Proteome of wild-type mouse primary cortico-hippocampal neuron cultures (1 to 395 of 3956)

Cortico-hippocampal neurons were isolated from mice carrying a floxed Atg16l1 gene and a tamoxifen-inducible Cre. They were treated in vitro with ethanol vehicle, so Atg16l1 and autophagy stay intact, and were harvested after about two weeks in culture. Whole-cell lysates were analysed by label-free mass spectrometry.

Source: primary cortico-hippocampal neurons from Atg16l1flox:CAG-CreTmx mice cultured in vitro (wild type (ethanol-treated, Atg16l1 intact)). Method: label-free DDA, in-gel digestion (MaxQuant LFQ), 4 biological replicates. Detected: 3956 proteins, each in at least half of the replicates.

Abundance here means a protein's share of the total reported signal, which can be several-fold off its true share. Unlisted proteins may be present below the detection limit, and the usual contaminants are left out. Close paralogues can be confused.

rank,gene,abundance (%)
1,Tuba1a/Tuba3a,2.8
2,Vim,2.7
3,Actg1,2.7
4,Tubb4b,2.1
5,Gfap,1.3
6,Hspa8,0.99
7,Gapdh,0.92
8,Ckb,0.87
9,Sptan1,0.86
10,Eef1a1,0.84
11,Atp5f1b,0.71
12,Eno1,0.71
13,Ywhaz,0.7
14,Atp1a3,0.7
15,Hsp90aa1,0.61
16,Sptbn1,0.6
17,Cltc,0.6
18,Prdx6,0.58
19,Atp5f1a,0.58
20,Aldoa,0.54
21,Flna,0.54
22,Dync1h1,0.51
23,Gstm1,0.51
24,Pkm,0.51
25,Dpysl2,0.48
26,Myh10,0.47
27,Crmp1,0.47
28,Hsp90ab1,0.47
29,Dpysl3,0.46
30,Tubb2b,0.45
31,Mdh2,0.44
32,Pgk1,0.42
33,Calm3/Calm2/Calm1,0.4
34,Ywhae,0.39
35,Dpysl5,0.39
36,Psap,0.38
37,Tubb5,0.37
38,Cfl1,0.36
39,Ppia,0.36
40,Eef2,0.35
41,Slc25a5,0.35
42,Map2,0.34
43,Tkt,0.32
44,Aco2,0.32
45,Map1b,0.32
46,Hnrnpa2b1,0.31
47,Tpi1,0.31
48,Tubb3,0.31
49,Actn4,0.31
50,Vcp,0.3
51,Flnb,0.3
52,Plec,0.29
53,Anxa5,0.29
54,Gpi,0.29
55,H4c1,0.29
56,Myh9,0.28
57,Rps27a/Uba52/Ubb/…,0.28
58,Vdac1,0.28
59,Ywhag,0.28
60,Ncam1,0.27
61,Pdia3,0.26
62,Mdh1,0.26
63,Ldhb,0.26
64,Prdx1,0.25
65,Hspd1,0.25
66,Glud1,0.25
67,Fasn,0.25
68,Camk2b,0.24
69,Actn1,0.24
70,Glul,0.24
71,Basp1,0.24
72,Fabp7,0.23
73,Uba1,0.23
74,Aldoc,0.23
75,Uchl1,0.22
76,Fscn1,0.22
77,Pygb,0.21
78,Hnrnpk,0.21
79,Pgam1,0.21
80,Pebp1,0.2
81,Ahnak,0.2
82,Gdi2,0.2
83,Hspa5,0.2
84,Mapt,0.2
85,Wdr1,0.2
86,Msn,0.19
87,Stxbp1,0.19
88,Ephx1,0.19
89,Ank2,0.19
90,Gnao1,0.19
91,Hspa9,0.19
92,Ppp2r1a,0.18
93,Hspa4,0.18
94,Ywhab,0.18
95,Sod1,0.18
96,Hnrnpa1,0.17
97,Ldha,0.17
98,Calr,0.17
99,Nme2,0.17
100,Pc,0.17
101,Ap2b1,0.17
102,Hsp90b1,0.17
103,Slc25a4,0.16
104,Tpm1,0.16
105,Aldh1l1,0.16
106,Gap43,0.15
107,Actc1/Acta1,0.15
108,Got2,0.15
109,Atp1a1,0.15
110,Ctsd,0.15
111,Cct8,0.15
112,Prdx2,0.15
113,Ywhah,0.15
114,Rtn1,0.14
115,Rtn4,0.14
116,Anxa6,0.14
117,Gdi1,0.14
118,Ddah1,0.14
119,Ywhaq,0.14
120,Hk1,0.14
121,Cct2,0.14
122,Crip2,0.14
123,Gm6793,0.13
124,Dhrs1,0.13
125,Cs,0.13
126,Macf1,0.13
127,Fabp5,0.13
128,Idh1,0.13
129,Tpm3,0.13
130,H2ac20/Hist2h2aa1,0.13
131,Hnrnpu,0.13
132,Atp1b1,0.13
133,Stip1,0.13
134,Stmn1,0.13
135,Atp2b1,0.12
136,Apoe,0.12
137,Cct4,0.12
138,Gpc4,0.12
139,Pea15,0.12
140,H1-2,0.12
141,Nsf,0.12
142,P4hb,0.12
143,Idh3a,0.12
144,Eif4a2,0.12
145,Cap1,0.12
146,Sdha,0.12
147,H2bc4/H2bc18/H2bc9/…,0.12
148,Immt,0.12
149,Cct5,0.11
150,Stam,0.11
151,Oxct1,0.11
152,Dclk1,0.11
153,Uqcrc2,0.11
154,Ezr,0.11
155,Afdn,0.11
156,Acat1,0.11
157,Marcks,0.11
158,Rps3a,0.11
159,Pfkm,0.11
160,Eef1g,0.11
161,Septin7,0.11
162,Hnrnpl,0.11
163,Cct3,0.11
164,Cand1,0.11
165,Mif,0.11
166,Dbi,0.11
167,Camk2a,0.1
168,Dbn1,0.1
169,Anxa2,0.1
170,Sfpq,0.1
171,Gnb2,0.1
172,Ppp3ca,0.1
173,Gpm6a,0.099
174,Scrn1,0.099
175,Rpl3,0.099
176,Atp2a2,0.099
177,Rpl7,0.098
178,Uqcrc1,0.098
179,Atp6v1b2,0.098
180,Canx,0.097
181,Ctsb,0.097
182,Map4,0.097
183,Glrx3,0.097
184,Tufm,0.097
185,Rpn1,0.096
186,Map1a,0.096
187,Atp6v1a,0.095
188,Hmgb1,0.095
189,Ran,0.095
190,Fhl1,0.094
191,Rpl4,0.094
192,Oat,0.094
193,Npepps,0.093
194,Atp1a2,0.093
195,Cyb5r3,0.091
196,Rpl7a,0.09
197,Prdx5,0.09
198,Slc1a3,0.089
199,Cct6a,0.088
200,Atp5pb,0.088
201,Anxa3,0.088
202,Dld,0.088
203,Mapk1,0.088
204,S100a6,0.087
205,Dnm1,0.087
206,Pfn1,0.086
207,Dstn,0.086
208,Got1,0.086
209,Actr3,0.086
210,Acot7,0.086
211,Anp32a,0.085
212,Matr3,0.085
213,Arhgdia,0.084
214,Ctnna2,0.083
215,Vps35,0.083
216,Septin11,0.083
217,Sod2,0.082
218,Herc1,0.082
219,Ass1,0.082
220,Pabpc1,0.082
221,Hint1,0.082
222,Vdac2,0.081
223,Cnn3,0.081
224,Nes,0.081
225,Akap12,0.081
226,Prep,0.08
227,Atp5pd,0.08
228,Rps3,0.08
229,Npm1,0.08
230,Pdha1,0.08
231,Dpysl4,0.079
232,Rplp2,0.079
233,Lgals1,0.079
234,Ap2a2,0.078
235,Snap91,0.078
236,Rplp0,0.078
237,Rps4x,0.078
238,Rpl5,0.078
239,Pcbp1,0.077
240,Cox5a,0.076
241,Cct7,0.076
242,Lmnb1,0.076
243,Thy1,0.075
244,Rack1,0.075
245,Lrp1,0.075
246,Tcp1,0.074
247,Park7,0.074
248,Hnrnpa0,0.074
249,Hsph1,0.074
250,Rpl8,0.074
251,Arf3,0.074
252,Kpnb1,0.074
253,Cttn,0.073
254,Rpsa,0.073
255,Fkbp4,0.073
256,Pdia4,0.073
257,Kif5c,0.072
258,Septin2,0.072
259,Cox4i1,0.071
260,Syt1,0.07
261,Vcl,0.07
262,Hadha,0.07
263,Cse1l,0.07
264,Rpl6,0.07
265,Slc25a3,0.07
266,Vdac3,0.07
267,Tln1,0.069
268,Hnrnph1,0.069
269,Pex11b,0.069
270,Dctn1,0.068
271,Ncl,0.068
272,Gpd2,0.068
273,Pafah1b1,0.068
274,Hspe1,0.068
275,Rps2,0.068
276,Tpm4,0.068
277,Gnaq,0.068
278,Arpc1a,0.068
279,Rab1a,0.067
280,Dock7,0.067
281,Hnrnpm,0.067
282,Taldo1,0.066
283,Syn1,0.066
284,Idh2,0.066
285,Myo5a,0.066
286,Ppp1cb,0.066
287,Acsbg1,0.066
288,Dnm1l,0.066
289,Capzb,0.065
290,Snap25,0.065
291,Lasp1,0.065
292,Rac1,0.065
293,Serpinh1,0.065
294,H3c2,0.065
295,Ugp2,0.065
296,Gstp1/Gstp2,0.065
297,Acly,0.064
298,Nptn,0.064
299,Eif3a,0.064
300,Dynll2,0.064
301,Abat,0.064
302,Idh3b,0.064
303,Cntn1,0.064
304,Pdhb,0.063
305,Phgdh,0.063
306,Acadvl,0.063
307,Psma1,0.063
308,Txn,0.062
309,Ddx5,0.062
310,Ap2m1,0.062
311,Tubb4a,0.062
312,Eprs1,0.062
313,Eef1a2,0.061
314,Vapa,0.061
315,Arpc2,0.061
316,Ndufs1,0.061
317,Vsnl1,0.06
318,Ddx1,0.06
319,Napb,0.06
320,Add1,0.06
321,Calu,0.06
322,Rab11b,0.059
323,Atp5if1,0.059
324,Pgd,0.059
325,Nckap1,0.059
326,St13,0.058
327,Slc25a12,0.058
328,Ogdh,0.058
329,Snca,0.058
330,Nbea,0.058
331,Hnrnpd,0.057
332,Asrgl1,0.057
333,Rab6a,0.057
334,Ncdn,0.057
335,Rps11,0.057
336,Rhoa,0.057
337,Mtco2,0.057
338,Myl6,0.056
339,Atp6v0a1,0.056
340,Tpt1,0.056
341,Psmd11,0.056
342,Usp5,0.055
343,Aars1,0.055
344,Rps14,0.055
345,Ganab,0.055
346,Rps12,0.055
347,Akr1b1,0.055
348,Etfa,0.054
349,Prdx3,0.054
350,Cfl2,0.054
351,Coro1a,0.054
352,Rpl10a,0.054
353,Ak1,0.053
354,Capza2,0.053
355,Rps8,0.053
356,Septin5,0.053
357,Rab14,0.053
358,Rpl9,0.053
359,Ckap4,0.052
360,Nono,0.052
361,Ube2n,0.052
362,Psmd2,0.052
363,Septin9,0.052
364,Rpl10/Rpl10l,0.051
365,Dars1,0.051
366,Ppa1,0.051
367,Dync1li1,0.051
368,Gnai2,0.051
369,Copa,0.051
370,Ap2a1,0.051
371,Epb41l1,0.051
372,Atp5po,0.05
373,Lig3,0.05
374,Dhx9,0.05
375,Gprin1,0.05
376,Lmna,0.05
377,Epb41l2,0.05
378,Amph,0.05
379,Rpl13,0.05
380,Cald1,0.05
381,L1cam,0.049
382,Septin3,0.049
383,Eef1d,0.049
384,Ctnnb1,0.049
385,Nsfl1c,0.049
386,Cdc42,0.049
387,Dlst,0.049
388,Mthfd1,0.048
389,Tpp2,0.048
390,Ddx3x/D1Pas1,0.048
391,Eno2,0.048
392,Glo1,0.048
393,Psmd1,0.048
394,Rps18,0.048
395,Rtn3,0.048

Values are each protein's share of the total protein signal, not absolute amounts. Cytoskeletal and glycolytic proteins lead the list, alongside neuronal markers such as Map2, Tubb3, Atp1a3 and several collapsin response mediator proteins. Vimentin and Gfap rank near the top, so these primary cultures contain many astrocytes as well as neurons.